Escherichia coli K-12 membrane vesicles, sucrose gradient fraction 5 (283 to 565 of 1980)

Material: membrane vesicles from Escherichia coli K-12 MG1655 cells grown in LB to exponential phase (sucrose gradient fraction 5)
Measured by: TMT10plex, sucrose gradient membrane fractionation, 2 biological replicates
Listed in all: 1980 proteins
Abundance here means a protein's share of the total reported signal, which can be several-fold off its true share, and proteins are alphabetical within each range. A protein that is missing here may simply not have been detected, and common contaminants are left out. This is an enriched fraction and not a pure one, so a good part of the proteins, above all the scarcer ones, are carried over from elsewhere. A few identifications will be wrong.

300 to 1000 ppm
symbol,description,annotated_in
accA,Acetyl-coenzyme A carboxylase carboxyl transferase subunit alpha,cytoplasm
accD,Acetyl-coenzyme A carboxylase carboxyl transferase subunit beta,cytoplasm
aceA,Isocitrate lyase,
acrD,Probable aminoglycoside efflux pump,cell inner membrane
alaA,Glutamate-pyruvate aminotransferase AlaA,cytoplasm
apbE,FAD:protein FMN transferase,cell inner membrane
artP,Arginine transport ATP-binding protein ArtP,cell inner membrane
asnA,Aspartate--ammonia ligase,cytoplasm
asnS,Asparagine--tRNA ligase,cytoplasm
atpC,ATP synthase epsilon chain,cell inner membrane
atpE,ATP synthase subunit c,cell inner membrane
baeS,Signal transduction histidine-protein kinase BaeS,cell inner membrane
barA,Signal transduction histidine-protein kinase BarA,cell inner membrane
bcsB,Cyclic di-GMP-binding protein,cell inner membrane
blc,Outer membrane lipoprotein Blc,cell outer membrane
borD,Prophage lipoprotein Bor homolog,cell membrane
brnQ,Branched-chain amino acid permease BrnQ,cell inner membrane
btsS,Sensor histidine kinase BtsS,cell inner membrane
cadC,Transcriptional activator CadC,cell inner membrane
ccmH,Cytochrome c-type biogenesis protein CcmH,cell inner membrane
ccp,Cytochrome c peroxidase Ccp,cell inner membrane
cdh,CDP-diacylglycerol pyrophosphatase,cell inner membrane
cirA,Colicin I receptor,cell outer membrane
corA,Magnesium transport protein CorA,cell inner membrane
cpxA,Sensor histidine kinase CpxA,cell inner membrane
crp,DNA-binding transcriptional dual regulator CRP,
csrD,RNase E specificity factor CsrD,cell membrane
cstA,Peptide transporter CstA,cell inner membrane
dauA,C4-dicarboxylic acid transporter DauA,cell inner membrane
dctA,Aerobic C4-dicarboxylate transport protein,cell inner membrane
dcuA,C4-dicarboxylate transporter DcuA,cell inner membrane
dcuC,Anaerobic C4-dicarboxylate transporter DcuC,cell inner membrane
dcuS,Sensor histidine kinase DcuS,cell inner membrane
deaD,ATP-dependent RNA helicase DeaD,cytoplasm
dedA,Protein DedA,cell inner membrane
dedD,Cell division protein DedD,cell inner membrane
degS,Serine endoprotease DegS,cell inner membrane
dgcI,Probable diguanylate cyclase DgcI,cell membrane
dgcJ,Probable diguanylate cyclase DgcJ,cell inner membrane
dgcQ,Probable diguanylate cyclase DgcQ,cell inner membrane
dnaB,Replicative DNA helicase DnaB,
dnaJ,Chaperone protein DnaJ,cytoplasm
dppD,Dipeptide transport ATP-binding protein DppD,cell inner membrane
dppF,Dipeptide transport ATP-binding protein DppF,cell inner membrane
dsbB,Disulfide bond formation protein B,cell inner membrane
dsbD,Thiol:disulfide interchange protein DsbD,cell inner membrane
dsdA,D-serine dehydratase,
dsdX,D-serine transporter DsdX,cell inner membrane
dtpA,Dipeptide and tripeptide permease A,cell inner membrane
eno,Enolase,cytoplasm and cytoskeleton
envZ,Sensor histidine kinase EnvZ,cell inner membrane
etk,Tyrosine-protein kinase etk,cell inner membrane
evgS,Sensor protein EvgS,cell inner membrane
exbB,Biopolymer transport protein ExbB,cell inner membrane
fabG,3-oxoacyl-[acyl-carrier-protein] reductase FabG,
fabI,Enoyl-[acyl-carrier-protein] reductase [NADH] FabI,
fadI,3-ketoacyl-CoA thiolase FadI,cytoplasm
fdnH,"Formate dehydrogenase, nitrate-inducible, iron-sulfur subunit",cell inner membrane
fiu,Catecholate siderophore receptor Fiu,cell outer membrane
flhA,Flagellar biosynthesis protein FlhA,cell inner membrane
fliL,Flagellar protein FliL,cell inner membrane
focA,Formate channel FocA,cell inner membrane
frdB,Fumarate reductase iron-sulfur subunit,cell inner membrane
frdC,Fumarate reductase subunit C,cell inner membrane
fruK,1-phosphofructokinase,
ftsQ,Cell division protein FtsQ,cell inner membrane
galU,UTP--glucose-1-phosphate uridylyltransferase,
gapA,Glyceraldehyde-3-phosphate dehydrogenase A,cytoplasm
gatD,Galactitol 1-phosphate 5-dehydrogenase,
gatY,"D-tagatose-1,6-bisphosphate aldolase subunit GatY",
glmM,Phosphoglucosamine mutase,
glnD,Bifunctional uridylyltransferase/uridylyl-removing enzyme,
glpA,Anaerobic glycerol-3-phosphate dehydrogenase subunit A,cell inner membrane
glpC,Anaerobic glycerol-3-phosphate dehydrogenase subunit C,cell inner membrane
glpK,Glycerol kinase,
glrK,Sensor histidine kinase GlrK,cell inner membrane
gltL,Glutamate/aspartate import ATP-binding protein GltL,cell inner membrane
gltP,Proton/glutamate-aspartate symporter,cell inner membrane
glyQ,Glycine--tRNA ligase alpha subunit,cytoplasm
gntT,High-affinity gluconate transporter,cell inner membrane
gpmI,"2,3-bisphosphoglycerate-independent phosphoglycerate mutase",
gsiA,Glutathione import ATP-binding protein GsiA,cell inner membrane
guaA,GMP synthase [glutamine-hydrolyzing],
gyrA,DNA gyrase subunit A,cytoplasm
hdeD,Protein HdeD,cell inner membrane
hemG,Protoporphyrinogen IX dehydrogenase [quinone],cell inner membrane
hisS,Histidine--tRNA ligase,cytoplasm
hldE,Bifunctional protein HldE,
hprS,Sensor histidine kinase HprS,cell inner membrane
hrpA,ATP-dependent RNA helicase HrpA,
hscA,Chaperone protein HscA,
hslU,ATP-dependent protease ATPase subunit HslU,cytoplasm
htpX,Protease HtpX,cell inner membrane
htrL,Protein HtrL,
hybA,Hydrogenase-2 operon protein HybA,periplasm
hybC,Hydrogenase-2 large chain,cell membrane
icd,Isocitrate dehydrogenase [NADP],
ileS,Isoleucine--tRNA ligase,cytoplasm
iscS,Cysteine desulfurase IscS,cytoplasm
ispG,4-hydroxy-3-methylbut-2-en-1-yl diphosphate synthase (flavodoxin),
katG,Catalase-peroxidase,
kdpD,Sensor protein KdpD,cell inner membrane
kefC,Glutathione-regulated potassium-efflux system protein KefC,cell inner membrane
kgtP,Alpha-ketoglutarate permease,cell inner membrane
kup,Low affinity potassium transport system protein Kup,cell inner membrane
lapB,Lipopolysaccharide assembly protein B,cell inner membrane
lipA,Lipoyl synthase,cytoplasm
lnt,Apolipoprotein N-acyltransferase,cell inner membrane
lolD,Lipoprotein-releasing system ATP-binding protein LolD,cell inner membrane
lolE,Lipoprotein-releasing system transmembrane protein LolE,cell inner membrane
lptF,Lipopolysaccharide export system permease protein LptF,cell inner membrane
lpxK,Tetraacyldisaccharide 4'-kinase,
lpxL,Lipid A biosynthesis lauroyltransferase,cell inner membrane
lpxM,Lipid A biosynthesis myristoyltransferase,cell inner membrane
lysS,Lysine--tRNA ligase,cytoplasm
macB,Macrolide export ATP-binding/permease protein MacB,cell inner membrane
malP,Maltodextrin phosphorylase,
malT,HTH-type transcriptional regulator MalT,
mdlA,Multidrug resistance-like ATP-binding protein MdlA,cell inner membrane
mdlB,Multidrug resistance-like ATP-binding protein MdlB,cell inner membrane
mdoG,Glucans biosynthesis protein G,periplasm
mdtA,Multidrug resistance protein MdtA,cell inner membrane
mdtK,Multidrug resistance protein MdtK,cell inner membrane
metG,Methionine--tRNA ligase,cytoplasm
metK,S-adenosylmethionine synthase,cytoplasm
metL,Bifunctional aspartokinase/homoserine dehydrogenase 2,
metN,Methionine import ATP-binding protein MetN,cell inner membrane
mipA,MltA-interacting protein,cell outer membrane
mlaA,Intermembrane phospholipid transport system lipoprotein MlaA,cell outer membrane
mlaD,Intermembrane phospholipid transport system binding protein MlaD,cell inner membrane
mlaF,Intermembrane phospholipid transport system ATP-binding protein MlaF,cell inner membrane
mlc,DNA-binding transcriptional repressor Mlc,cytoplasm
mltA,Membrane-bound lytic murein transglycosylase A,cell outer membrane
mnmG,tRNA uridine 5-carboxymethylaminomethyl modification enzyme MnmG,cytoplasm
mqo,Malate:quinone oxidoreductase,
mraY,Phospho-N-acetylmuramoyl-pentapeptide-transferase,cell inner membrane
mrdB,Peptidoglycan glycosyltransferase MrdB,cell inner membrane
mrp,Iron-sulfur cluster carrier protein,
mscL,Large-conductance mechanosensitive channel,cell inner membrane
mutS,DNA mismatch repair protein MutS,
nanC,N-acetylneuraminic acid outer membrane channel protein NanC,cell outer membrane
narZ,Respiratory nitrate reductase 2 alpha chain,cell membrane
nfrA,Bacteriophage adsorption protein A,cell outer membrane
nhaB,Na(+)/H(+) antiporter NhaB,cell inner membrane
nirB,Nitrite reductase (NADH) large subunit,
nlpA,Lipoprotein 28,cell inner membrane
nlpD,Murein hydrolase activator NlpD,cell inner membrane
nrdB,Ribonucleoside-diphosphate reductase 1 subunit beta,
nuoH,NADH-quinone oxidoreductase subunit H,cell inner membrane
nuoL,NADH-quinone oxidoreductase subunit L,cell inner membrane
nusB,Transcription antitermination protein NusB,
obgE,GTPase ObgE/CgtA,cytoplasm
ompR,DNA-binding dual transcriptional regulator OmpR,cytoplasm
opgE,Phosphoethanolamine transferase OpgE,cell inner membrane
oppA,Periplasmic oligopeptide-binding protein OppA,periplasm
paeA,Polyamine export protein,cell inner membrane
parC,DNA topoisomerase 4 subunit A,cell membrane
parE,DNA topoisomerase 4 subunit B,
pdeA,Probable cyclic di-GMP phosphodiesterase PdeA,cell membrane
pdeI,Probable cyclic di-GMP phosphodiesterase PdeI,cell membrane
pdeN,Probable cyclic di-GMP phosphodiesterase PdeN,cell inner membrane
perM,Putative permease PerM,cell membrane
pgsA,CDP-diacylglycerol--glycerol-3-phosphate 3-phosphatidyltransferase,cell inner membrane
pheT,Phenylalanine--tRNA ligase beta subunit,cytoplasm
phoQ,Sensor protein PhoQ,cell inner membrane
plaP,Low-affinity putrescine importer PlaP,cell inner membrane
plsC,1-acyl-sn-glycerol-3-phosphate acyltransferase,cell inner membrane
pnp,Polyribonucleotide nucleotidyltransferase,cytoplasm
polA,DNA polymerase I,
potB,Spermidine/putrescine transport system permease protein PotB,cell inner membrane
ppc,Phosphoenolpyruvate carboxylase,
prc,Tail-specific protease,cell inner membrane
proB,Glutamate 5-kinase,cytoplasm
proS,Proline--tRNA ligase,cytoplasm
proV,Glycine betaine/proline betaine transport system ATP-binding protein ProV,cell inner membrane
proY,Proline-specific permease ProY,cell inner membrane
ptsP,Phosphoenolpyruvate-dependent phosphotransferase system,cytoplasm
putA,Bifunctional protein PutA,
putP,Sodium/proline symporter,cell inner membrane
qseC,Sensor protein QseC,cell inner membrane
rbbA,Ribosome-associated ATPase,cell inner membrane
rbfA,30S ribosome-binding factor,cytoplasm
rcsB,Transcriptional regulatory protein RcsB,
rcsF,Outer membrane lipoprotein RcsF,cell outer membrane
rlmN,Dual-specificity RNA methyltransferase RlmN,cytoplasm
rplB,Large ribosomal subunit protein uL2,
rplI,Large ribosomal subunit protein bL9,
rplK,Large ribosomal subunit protein uL11,
rplL,Large ribosomal subunit protein bL12,
rplN,Large ribosomal subunit protein uL14,
rplP,Large ribosomal subunit protein uL16,
rplQ,Large ribosomal subunit protein bL17,
rplR,Large ribosomal subunit protein uL18,
rplU,Large ribosomal subunit protein bL21,
rplW,Large ribosomal subunit protein uL23,
rplY,Large ribosomal subunit protein bL25,
rpmA,Large ribosomal subunit protein bL27,
rpoE,ECF RNA polymerase sigma-E factor,cytoplasm
rpsI,Small ribosomal subunit protein uS9,
rpsK,Small ribosomal subunit protein uS11,
rpsL,Small ribosomal subunit protein uS12,
rpsM,Small ribosomal subunit protein uS13,
rpsO,Small ribosomal subunit protein uS15,
rpsQ,Small ribosomal subunit protein uS17,
rseB,Sigma-E factor regulatory protein RseB,periplasm
rstB,Sensor protein RstB,cell inner membrane
sapA,Probable ABC transporter periplasmic-binding protein SapA,periplasm
sapD,Putrescine export system ATP-binding protein SapD,cell inner membrane
sapF,Putrescine export system ATP-binding protein SapF,cell inner membrane
sdhC,Succinate dehydrogenase cytochrome b556 subunit,cell inner membrane
secE,Protein translocase subunit SecE,cell inner membrane
skp,Chaperone protein Skp,periplasm
speA,Biosynthetic arginine decarboxylase,periplasm
srlA,PTS system glucitol/sorbitol-specific EIIC component,cell inner membrane
srmB,ATP-dependent RNA helicase SrmB,cytoplasm
sthA,Soluble pyridine nucleotide transhydrogenase,cytoplasm
suhB,Nus factor SuhB,cytoplasm
tamA,Translocation and assembly module subunit TamA,cell outer membrane
tatA,Sec-independent protein translocase protein TatA,cell inner membrane
tatB,Sec-independent protein translocase protein TatB,cell inner membrane
tcyN,L-cystine transport system ATP-binding protein TcyN,cell inner membrane
tcyP,L-cystine transporter TcyP,cell inner membrane
tdcB,L-threonine dehydratase catabolic TdcB,
tdcC,Threonine/serine transporter TdcC,cell inner membrane
thrA,Bifunctional aspartokinase/homoserine dehydrogenase 1,
thrP,Threonine/serine transporter ThrP,cell inner membrane
thrS,Threonine--tRNA ligase,cytoplasm
tolB,Tol-Pal system protein TolB,periplasm
tolR,Tol-Pal system protein TolR,cell inner membrane
tonB,Protein TonB,cell inner membrane
trkA,Trk system potassium uptake protein TrkA,cell inner membrane
tsaD,tRNA N6-adenosine threonylcarbamoyltransferase,cytoplasm
tsf,Elongation factor Ts,cytoplasm
ttcA,tRNA-cytidine(32) 2-sulfurtransferase,cytoplasm
ubiE,Ubiquinone/menaquinone biosynthesis C-methyltransferase UbiE,cytoplasm
uspE,Universal stress protein E,cytoplasm
waaC,Lipopolysaccharide heptosyltransferase 1,cell inner membrane
waaG,Lipopolysaccharide glucosyltransferase WaaG,cell inner membrane
waaO,Lipopolysaccharide glucosyltransferase WaaO,
waaP,Lipopolysaccharide core heptose(I) kinase WaaP,
waaQ,Lipopolysaccharide heptosyltransferase 3,
waaY,Lipopolysaccharide core heptose(II) kinase WaaY,
waaZ,Probable 3-deoxy-manno-octulosonic acid transferase,cytoplasm
wecA,Undecaprenyl-phosphate alpha-N-acetylglucosaminyl 1-phosphate transferase,cell inner membrane
wecF,TDP-N-acetylfucosamine:lipid II N-acetylfucosaminyltransferase,cell inner membrane
yaiW,Uncharacterized protein YaiW,
yajG,Uncharacterized lipoprotein YajG,cell membrane
yajR,Inner membrane transport protein YajR,cell inner membrane
ybbO,Uncharacterized oxidoreductase YbbO,
ybhC,Putative acyl-CoA thioester hydrolase YbhC,cell outer membrane
ybhF,Probable multidrug ABC transporter ATP-binding protein YbhF,
ybiT,Probable ATP-binding protein YbiT,
ybjL,Putative transport protein YbjL,cell membrane
yccS,Inner membrane protein YccS,cell inner membrane
ydbH,Probable phospholipid transport protein YdbH,cell inner membrane
ydgH,Protein YdgH,
ydhJ,Uncharacterized protein YdhJ,membrane
yeaG,Serine/threonine kinase YeaG,cytoplasm
yedD,Uncharacterized lipoprotein YedD,cell membrane
yegH,UPF0053 protein YegH,cell membrane
yejM,Inner membrane protein YejM,cell inner membrane
yfcH,Epimerase family protein YfcH,
yfjD,UPF0053 inner membrane protein YfjD,cell inner membrane
ygiB,UPF0441 protein YgiB,
yheS,Probable ATP-binding protein YheS,
yhfK,Uncharacterized protein YhfK,cell membrane
yhgF,Protein YhgF,
yhhM,Uncharacterized protein YhhM,
yiaF,Uncharacterized protein YiaF,
yjbB,Putative inorganic phosphate export protein YjbB,cell inner membrane
yjcE,Uncharacterized Na(+)/H(+) exchanger YjcE,cell inner membrane
yniB,Uncharacterized protein YniB,cell membrane
yojI,ABC transporter ATP-binding/permease protein YojI,cell inner membrane
ypdA,Sensor histidine kinase YpdA,cell inner membrane
ypfJ,Uncharacterized protein YpfJ,membrane
yqeG,Inner membrane transport protein YqeG,cell inner membrane
yqhA,UPF0114 protein YqhA,cell membrane
yqjE,Inner membrane protein YqjE,cell inner membrane
ytfB,Cell division protein YtfB,cell inner membrane
zipA,Cell division protein ZipA,cell inner membrane
zntB,Zinc transport protein ZntB,cell inner membrane
znuC,Zinc import ATP-binding protein ZnuC,cell inner membrane
zwf,Glucose-6-phosphate 1-dehydrogenase,